Title: Small molecules identified in healthy maize (Zea mays) plant tissues by LC-MS/MS

Tissues of various types were taken from healthy maize plants and profiled by untargeted liquid chromatography tandem mass spectrometry. Compounds were named by matching their fragment spectra against reference spectral libraries, so only molecules with library spectra can appear, and most major metabolites are expected to be missing.

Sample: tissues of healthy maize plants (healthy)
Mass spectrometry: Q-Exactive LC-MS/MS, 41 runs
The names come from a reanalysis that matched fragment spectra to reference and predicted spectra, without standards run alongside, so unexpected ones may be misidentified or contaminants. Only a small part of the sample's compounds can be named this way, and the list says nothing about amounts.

{"Compound": "Pantothenic acid", "Runs identified in": "19/41"}
{"Compound": "Chlorogenic acid", "Runs identified in": "14/41"}
{"Compound": "Feruloyltyramine", "Runs identified in": "8/41"}
{"Compound": "Isoschaftoside", "Runs identified in": "7/41"}
{"Compound": "Sinapyl alcohol", "Runs identified in": "5/41"}
{"Compound": "Loliolide", "Runs identified in": "4/41"}
{"Compound": "Tyrosine", "Runs identified in": "4/41"}

Several of the names are phenylpropanoids: chlorogenic acid, the monolignol sinapyl alcohol and the hydroxycinnamic acid amide feruloyltyramine, which are linked to lignification and defence. Isoschaftoside is a C-glycosyl flavone typical of grasses, and loliolide is a carotenoid breakdown product. Because the runs span different tissue types, a compound's presence does not show which organ it comes from.